== Proteome of SOX2/OCT4 reporter-negative mouse EO771.ML1 mammary tumour cells (1 to 317 of 6986) ==

EO771.ML1 is a lung-metastatic variant of the EO771 mouse mammary tumour line from C57BL/6 mice, used as a syngeneic model of triple-negative breast cancer. The cells carry a SOX2/OCT4-responsive GFP reporter that marks a more invasive subpopulation. Here reporter-negative cells were sorted, cultured with vehicle, and profiled by whole-cell isobaric-tag proteomics.

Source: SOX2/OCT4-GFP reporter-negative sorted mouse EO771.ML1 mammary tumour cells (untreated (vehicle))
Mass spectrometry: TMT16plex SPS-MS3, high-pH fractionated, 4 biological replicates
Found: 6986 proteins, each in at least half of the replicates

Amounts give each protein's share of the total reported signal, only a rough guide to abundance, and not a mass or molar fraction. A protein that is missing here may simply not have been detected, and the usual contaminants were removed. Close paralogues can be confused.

Rank	Symbol	Name	Share (%)
1	Ahnak	AHNAK nucleoprotein (desmoyokin)	0.58
2	Hspa8	Uncharacterized protein	0.53
3	Hsp90ab1	Heat shock protein 84b	0.46
4	Actb	Actin, beta	0.41
5	Gapdh	Glyceraldehyde-3-phosphate dehydrogenase	0.33
6	Vim	IF rod domain-containing protein	0.32
7	Eef2	Elongation factor 2	0.31
8	Eno1	Enolase 1, alpha non-neuron	0.29
9	Plec	Plectin	0.27
10	Tuba1c	Tubulin alpha chain	0.27
11	Hspd1	60 kDa heat shock protein, mitochondrial	0.26
12	Rnf213	E3 ubiquitin-protein ligase RNF213	0.25
13	Eef1a1	Elongation factor 1-alpha	0.25
14	Dync1h1	Cytoplasmic dynein 1 heavy chain 1	0.24
15	Myh9	Myosin-9	0.23
16	Pgk1	Phosphoglycerate kinase 1	0.23
17	Pkm	Pyruvate kinase PKM	0.23
18	Flna	Filamin, alpha	0.21
19	Hspa9	Stress-70 protein, mitochondrial	0.2
20	Tln1	Talin-1	0.19
21	Ncl	Uncharacterized protein	0.19
22	Tpi1	Triosephosphate isomerase	0.19
23	Tubb4b	Tubulin beta-4B chain	0.18
24	Flnc	Filamin-C	0.17
25	Ppia	Peptidyl-prolyl cis-trans isomerase	0.16
26	Hspa4	MKIAA4025 protein	0.16
27	Fasn	Fatty acid synthase	0.16
28	Mybbp1a	Myb-binding protein 1A	0.15
29	Ywhae	14-3-3 protein epsilon	0.15
30	Calr	Calreticulin	0.15
31	Cltc	Clathrin heavy chain 1	0.15
32	Stip1	Stress-induced-phosphoprotein 1	0.15
33	Map1b	Microtubule-associated protein 1B	0.15
34	Flnb	Filamin-B	0.15
35	Hsp90b1	HATPase_c domain-containing protein	0.15
36	Aldoa	Fructose-bisphosphate aldolase	0.14
37	Myof	Myoferlin	0.14
38	Hnrnpu	Uncharacterized protein	0.14
39	Iqgap1	Ras GTPase-activating-like protein IQGAP1	0.14
40	Pfn1	Profilin	0.14
41	Lgals1	Galectin-1	0.13
42	Ranbp2	E3 SUMO-protein ligase RanBP2	0.13
43	Ldha	L-lactate dehydrogenase	0.13
44	Pgam1	Phosphoglycerate mutase	0.13
45	Uba1	UBA_e1_C domain-containing protein	0.13
46	Hspa5	Endoplasmic reticulum chaperone BiP	0.13
47	Actn1	Alpha actinin 1a	0.13
48	Tpr	Nucleoprotein TPR	0.13
49	Cct5	T-complex protein 1 subunit epsilon	0.13
50	H2bc18	Histone H2B type 2-B	0.13
51	P4hb	Protein disulfide-isomerase	0.13
52	Npm1	Nucleophosmin	0.13
53	Atp5f1b	ATP synthase F(1) complex catalytic subunit beta, mitochondrial	0.13
54	Pcbp1	Poly(rC)-binding protein 1	0.13
55	Prpf8	Pre-mRNA-processing-splicing factor 8	0.12
56	Hsph1	Heat shock protein 105 kDa	0.12
57	Rps27a	Ubiquitin-ribosomal protein eS31 fusion protein	0.12
58	Cct8	MKIAA0002 protein	0.12
59	Sptan1	Spectrin alpha chain, non-erythrocytic 1	0.12
60	Eef1g	Elongation factor 1-gamma	0.12
61	Top2a	DNA topoisomerase 2-alpha	0.12
62	Eprs1	Bifunctional glutamate/proline--tRNA ligase	0.12
63	Ddx21	Uncharacterized protein	0.12
64	Fkbp4	Peptidyl-prolyl cis-trans isomerase FKBP4	0.11
65	Hdlbp	Vigilin	0.11
66	Aars1	Alanine--tRNA ligase, cytoplasmic	0.11
67	Snrnp200	U5 small nuclear ribonucleoprotein 200 kDa helicase	0.11
68	Rack1	Small ribosomal subunit protein RACK1	0.11
69	Gcn1	Stalled ribosome sensor GCN1	0.11
70	Rpl3	Uncharacterized protein	0.1
71	Atp5f1a	ATP synthase F(1) complex subunit alpha, mitochondrial	0.1
72	Msn	Moesin	0.1
73	Chd4	Chromodomain-helicase-DNA-binding protein 4	0.1
74	Tfrc	Transferrin receptor, isoform CRA_a	0.1
75	Tpp2	Tripeptidyl-peptidase 2	0.1
76	Pa2g4	Proliferation-associated protein 2G4	0.1
77	Huwe1	E3 ubiquitin-protein ligase HUWE1	0.1
78	Sptbn1	Spectrin beta chain, non-erythrocytic 1	0.1
79	Vcl	Vinculin	0.1
80	Naa15	N-alpha-acetyltransferase 15, NatA auxiliary subunit	0.1
81	Mdh2	Malate dehydrogenase, mitochondrial	0.1
82	Numa1	Nuclear mitotic apparatus protein 1	0.1
83	Prdx1	Peroxiredoxin-1	0.099
84	Phgdh	D-3-phosphoglycerate dehydrogenase	0.098
85	Rps3	KH type-2 domain-containing protein	0.098
86	Cand1	Cullin-associated NEDD8-dissociated protein 1	0.097
87	Cct7	T-complex protein 1 subunit eta	0.097
88	Pdia3	Protein disulfide-isomerase A3	0.097
89	Nasp	Nuclear autoantigenic sperm protein	0.096
90	Vdac1	Non-selective voltage-gated ion channel VDAC1	0.096
91	Ubr4	E3 ubiquitin-protein ligase UBR4	0.096
92	Vcp	Transitional endoplasmic reticulum ATPase	0.096
93	Hnrnpf	Heterogeneous nuclear ribonucleoprotein F	0.096
94	Mela	Gag-pro-pol polyprotein	0.095
95	Uggt1	UDP-glucose:glycoprotein glucosyltransferase 1	0.095
96	Tkt	Transketolase	0.095
97	Cct6a	Chaperonin containing Tcp1, subunit 6a (Zeta)	0.094
98	Pdia4	Protein disulfide-isomerase A4	0.094
99	Cct3	T-complex protein 1 subunit gamma	0.092
100	Immt	MICOS complex subunit Mic60	0.092
101	Ckap5	Cytoskeleton-associated protein 5	0.092
102	Eif4a1	Eif4a1 protein	0.092
103	Prrc2c	Protein PRRC2C	0.092
104	Pdcd11	Protein RRP5 homolog	0.092
105	Lrp1	Low density lipoprotein receptor-related protein 1	0.091
106	Cct2	Chaperonin subunit 2 (Beta), isoform CRA_a	0.091
107	Hsp90aa1	HATPase_c domain-containing protein	0.091
108	Cfl1	Cofilin 1, non-muscle	0.09
109	Tcp1	T-complex protein 1 subunit alpha	0.09
110	Cad	Multifunctional protein CAD	0.089
111	Rrbp1	Ribosome-binding protein 1	0.088
112	Lmna	Prelamin-A/C	0.087
113	BC094435	Putative gag-pol protein	0.087
114	Hnrnpl	Heterogeneous nuclear ribonucleoprotein L	0.086
115	Smc3	Structural maintenance of chromosomes protein 3	0.084
116	Ahcy	Adenosylhomocysteinase	0.084
117	Pabpc1	Polyadenylate-binding protein 1	0.084
118	Smc2	Structural maintenance of chromosomes protein 2	0.084
119	Lrpprc	Leucine-rich PPR motif-containing protein, mitochondrial	0.083
120	Eif3a	Eukaryotic translation initiation factor 3 subunit A	0.083
121	Map4	Microtubule-associated protein 4	0.082
122	Xpo1	Exportin-1	0.08
123	Smchd1	Structural maintenance of chromosomes flexible hinge domain-containing protein 1	0.08
124	Actn4	Alpha-actinin-4	0.08
125	Dst	Dystonin	0.08
126	Vars	Valyl-tRNA synthetase	0.08
127	Ktn1	Kinectin	0.079
128	Nes	Nestin	0.079
129	Copa	Coatomer subunit alpha	0.079
130	Ptbp1	Polypyrimidine tract-binding protein 1	0.079
131	Dhx9	ATP-dependent RNA helicase A	0.078
132	Atp1a1	Sodium/potassium-transporting ATPase subunit alpha-1	0.078
133	Anxa5	Annexin A5	0.078
134	Cse1l	Exportin-2	0.077
135	Serpinb6a	Serine (or cysteine) peptidase inhibitor, clade B, member 6a	0.077
136	Serbp1	SERPINE1 mRNA-binding protein 1	0.077
137	Psat1	Phosphoserine aminotransferase	0.077
138	Acly	ATP-citrate synthase	0.076
139	Eif4g1	Eukaryotic translation initiation factor 4 gamma 1	0.076
140	Eif5a	Eukaryotic translation initiation factor 5A-1	0.076
141	Sf3b3	Splicing factor 3b, subunit 3	0.076
142	Dpysl2	Dihydropyrimidinase-related protein 2	0.075
143	Rif1	Telomere-associated protein RIF1	0.075
144	Hmgn5	High mobility group nucleosome-binding domain-containing protein 5	0.075
145	Atic	Bifunctional purine biosynthesis protein ATIC	0.074
146	Ddx18	ATP-dependent RNA helicase DDX18	0.074
147	Tars1	Threonine--tRNA ligase 1, cytoplasmic	0.074
148	Atp2a2	Sarcoplasmic/endoplasmic reticulum calcium ATPase 2	0.074
149	Usp9x	Probable ubiquitin carboxyl-terminal hydrolase FAF-X	0.073
150	Pcna	Proliferating cell nuclear antigen	0.072
151	Ipo5	Importin-5	0.072
152	Smc1a	Structural maintenance of chromosomes protein 1A	0.072
153	Dnmt1	DNA (cytosine-5)-methyltransferase	0.072
154	Acaca	Acetyl-CoA carboxylase 1	0.071
155	Smc4	Structural maintenance of chromosomes protein 4	0.071
156	Golgb1	Golgb1 protein	0.071
157	Lars	MKIAA1352 protein	0.071
158	Pfkp	ATP-dependent 6-phosphofructokinase, platelet type	0.071
159	Hnrnpa2b1	Heterogeneous nuclear ribonucleoproteins A2/B1	0.071
160	Ddx3x	Ddx3x protein	0.07
161	Eea1	Early endosome antigen 1	0.069
162	Cct4	T-complex protein 1 subunit delta	0.069
163	Heatr1	HEAT repeat-containing 1	0.069
164	Sf3b1	Splicing factor 3B subunit 1	0.069
165	Psmd2	26S proteasome non-ATPase regulatory subunit 2	0.069
166	Hk1	Hexokinase 1, isoform CRA_f	0.069
167	Birc6	Baculoviral IAP repeat-containing protein 6	0.068
168	Mthfd1	C-1-tetrahydrofolate synthase, cytoplasmic	0.068
169	Smarca5	SWI/SNF-related matrix-associated actin-dependent regulator of chromatin subfamily A member 5	0.068
170	Gm20390	Nucleoside diphosphate kinase	0.068
171	Rpsa	Small ribosomal subunit protein uS2	0.068
172	Snd1	Staphylococcal nuclease domain-containing protein 1	0.068
173	Akr1b3	MCG6067, isoform CRA_b	0.067
174	Pcm1	Pericentriolar material 1 protein	0.067
175	Sqstm1	Sequestosome-1	0.067
176	Ddx5	DEAD (Asp-Glu-Ala-Asp) box polypeptide 5	0.067
177	Parp14	Protein mono-ADP-ribosyltransferase PARP14	0.067
178	Kars	Lysine--tRNA ligase	0.067
179	Anxa2	Annexin	0.066
180	Lmnb1	Lamin-B1	0.066
181	Khsrp	Far upstream element-binding protein 2	0.066
182	Srrm2	Serine/arginine repetitive matrix protein 2	0.066
183	Prep	Prolyl endopeptidase	0.066
184	Ddx46	Probable ATP-dependent RNA helicase DDX46	0.066
185	Nolc1	Nucleolar and coiled-body phosphoprotein 1	0.066
186	Nup205	MCG21756, isoform CRA_b	0.066
187	Mcm3	DNA helicase	0.065
188	Asns	Glutamine amidotransferase type-2 domain-containing protein	0.065
189	Dhx15	ATP-dependent RNA helicase DHX15	0.065
190	Eif5b	Eukaryotic translation initiation factor 5B	0.065
191	Utrn	Utrophin	0.065
192	Gdi2	Rab GDP dissociation inhibitor	0.065
193	Clip1	CAP-Gly domain-containing linker protein 1	0.065
194	Trim28	Tripartite motif-containing 28	0.065
195	Nampt	Nicotinamide phosphoribosyltransferase	0.065
196	Abcf2	ATP-binding cassette sub-family F member 2	0.064
197	Mia3	Transport and Golgi organization protein 1 homolog	0.064
198	Mcm6	DNA helicase	0.064
199	Arf3	ADP-ribosylation factor 3	0.064
200	Psmc3	26S proteasome regulatory subunit 6A	0.064
201	Hnrnpm	Heterogeneous nuclear ribonucleoprotein M	0.064
202	Mthfd1l	Monofunctional C1-tetrahydrofolate synthase, mitochondrial	0.063
203	Ppid	Peptidyl-prolyl cis-trans isomerase D	0.063
204	Afdn	Afadin	0.063
205	Usp7	Ubiquitin carboxyl-terminal hydrolase 7	0.063
206	Stat1	Signal transducer and activator of transcription	0.063
207	Mdn1	Midasin	0.063
208	Hnrnpk	Uncharacterized protein	0.062
209	Nudc	Nuclear migration protein nudC	0.062
210	Mcm5	DNA replication licensing factor MCM5	0.062
211	Macf1	Microtubule-actin cross-linking factor 1	0.062
212	Ecpas	Proteasome adapter and scaffold protein ECM29	0.062
213	Nsun2	SAM_MT_RSMB_NOP domain-containing protein	0.062
214	Eef1b	Elongation factor 1-beta	0.061
215	Ubap2l	Ubiquitin-associated protein 2-like	0.061
216	Gars1	Glycine--tRNA ligase	0.061
217	Iars1	Isoleucine--tRNA ligase, cytoplasmic	0.061
218	Rplp0	60S acidic ribosomal protein P0	0.061
219	Ncapd2	Condensin complex subunit 1	0.061
220	Eif2a	Eukaryotic translation initiation factor 2A	0.061
221	Eif3b	Eukaryotic translation initiation factor 3 subunit B	0.06
222	Ybx1	Y box protein 1	0.06
223	Kpnb1	Importin N-terminal domain-containing protein	0.06
224	Eif2s2	Eukaryotic translation initiation factor 2 subunit 2	0.06
225	Vdac2	Voltage-dependent anion-selective channel protein 2	0.06
226	Mcm2	DNA replication licensing factor MCM2	0.06
227	Lonp1	Lon protease homolog, mitochondrial	0.06
228	Rps4x	Small ribosomal subunit protein eS4	0.06
229	Cep170	Centrosomal protein of 170 kDa	0.059
230	Hspa4l	Heat shock 70 kDa protein 4L	0.059
231	Kif5b	Kinesin-1 heavy chain	0.059
232	Utp20	Small subunit processome component 20 homolog	0.059
233	Dnajc13	DnaJ heat shock protein family (Hsp40) member C13	0.059
234	Ddb1	DNA damage-binding protein 1	0.059
235	Kif4	Chromosome-associated kinesin KIF4	0.059
236	Canx	Uncharacterized protein	0.059
237	Nup93	Nuclear pore complex protein Nup93	0.059
238	Psip1	PC4 and SFRS1-interacting protein	0.059
239	Sf3b2	Splicing factor 3B subunit 2	0.058
240	Eef1d	Elongation factor 1-delta	0.058
241	Trrap	Transformation/transcription domain-associated protein	0.058
242	Eif3d	Eukaryotic translation initiation factor 3 subunit D	0.058
243	Cenpf	Centromere protein F	0.058
244	Taldo1	Transaldolase	0.058
245	Dis3	Exosome complex exonuclease RRP44	0.058
246	Ganab	Alpha glucosidase 2 alpha neutral subunit	0.058
247	Anxa1	Annexin	0.058
248	Bod1l	Biorientation of chromosomes in cell division protein 1-like 1	0.058
249	Tcof1	Treacle protein	0.058
250	Gls	Glutaminase kidney isoform, mitochondrial	0.058
251	Ascc3	Activating signal cointegrator 1 complex subunit 3	0.057
252	Gmps	Guanine monphosphate synthetase	0.057
253	Eftud2	Tr-type G domain-containing protein	0.057
254	Nup133	Nuclear pore complex protein Nup133	0.057
255	Ifi204	Interferon-activable protein 204	0.057
256	Ddx1	ATP-dependent RNA helicase DDX1	0.057
257	Rps2	S5 DRBM domain-containing protein	0.057
258	Wdr1	WD repeat-containing protein 1	0.057
259	Hnrnpab	Heterogeneous nuclear ribonucleoprotein A/B, isoform CRA_c	0.057
260	Syne2	Nesprin-2	0.057
261	Rps3a	Small ribosomal subunit protein eS1	0.057
262	Sf3a1	Splicing factor 3A subunit 1	0.057
263	Cap1	Adenylyl cyclase-associated protein 1	0.057
264	Rpl4	Large ribosomal subunit protein uL4	0.057
265	Hnrnpa3	Heterogeneous nuclear ribonucleoprotein A3	0.056
266	Msh6	DNA mismatch repair protein	0.056
267	Got2	Aspartate aminotransferase, mitochondrial	0.056
268	Ap2b1	AP complex subunit beta	0.056
269	Idh1	Isocitrate dehydrogenase	0.056
270	Samd9l	Sterile alpha motif domain-containing protein 9-like	0.055
271	Tuba1a	Tubulin alpha-1A chain	0.055
272	Fscn1	Fascin	0.055
273	Ppa1	Uncharacterized protein	0.055
274	Abcf1	ATP-binding cassette sub-family F member 1	0.055
275	Hspe1	Heat shock protein 1 (Chaperonin 10)	0.055
276	Hspg2	Basement membrane-specific heparan sulfate proteoglycan core protein	0.055
277	Syncrip	Heterogeneous nuclear ribonucleoprotein Q	0.055
278	Rock2	Rho-associated protein kinase	0.055
279	Polr2a	DNA-directed RNA polymerase subunit	0.055
280	Hyou1	Hypoxia up-regulated protein 1	0.054
281	Cnot1	CCR4-NOT transcription complex subunit 1	0.054
282	Rnh1	Ribonuclease inhibitor	0.054
283	Hnrnpc	Heterogeneous nuclear ribonucleoproteins C1/C2	0.054
284	Hectd1	E3 ubiquitin-protein ligase HECTD1	0.054
285	Ogfr	Opioid growth factor receptor	0.054
286	Rrp12	RRP12-like protein	0.054
287	Shmt2	Serine hydroxymethyltransferase, mitochondrial	0.054
288	Psmd1	26S proteasome non-ATPase regulatory subunit 1	0.054
289	Atrx	Transcriptional regulator ATRX	0.054
290	Supt16	SPT16, facilitates chromatin-remodeling subunit	0.054
291	Gpi	Glucose-6-phosphate isomerase	0.054
292	Dars1	Aspartate--tRNA ligase, cytoplasmic	0.053
293	Ywhah	14-3-3 protein eta	0.053
294	Acin1	Apoptotic chromatin condensation inducer in the nucleus	0.053
295	Por	NADPH--cytochrome P450 reductase	0.053
296	Rps12	40S ribosomal protein S12	0.053
297	Slc25a5	ADP/ATP translocase	0.053
298	Cars1	Cysteine--tRNA ligase, cytoplasmic	0.053
299	Gspt1	Tr-type G domain-containing protein	0.053
300	Psmc2	26S proteasome regulatory subunit 7	0.053
301	Tufm	Elongation factor Tu, mitochondrial	0.053
302	Nomo1	BOS complex subunit NOMO1	0.053
303	Csde1	Uncharacterized protein	0.053
304	Pds5b	Sister chromatid cohesion protein PDS5 homolog B	0.052
305	Sympk	Symplekin	0.052
306	Tln2	Talin-2	0.052
307	Parp1	Poly [ADP-ribose] polymerase	0.052
308	Polr1a	DNA-directed RNA polymerase I subunit RPA1	0.052
309	Ubr2	E3 ubiquitin-protein ligase UBR2	0.052
310	Nars1	Asparagine--tRNA ligase, cytoplasmic	0.052
311	Aco2	Aconitate hydratase, mitochondrial	0.052
312	Yars	Tyrosine--tRNA ligase	0.052
313	Nup98	Nuclear pore complex protein Nup98-Nup96	0.051
314	Rpl10a	Ribosomal protein	0.051
315	Nup153	Nucleoporin 153	0.051
316	Hnrnpa1	Heterogeneous nuclear ribonucleoprotein A1	0.051
317	Npepps	Puromycin-sensitive aminopeptidase	0.051

Heat shock proteins (HSC70, HSP90), actin, GAPDH, vimentin and glycolytic enzymes are among the most abundant proteins, as expected for a cultured tumour line. Mitochondrial chaperones HSP60 and mortalin also rank highly.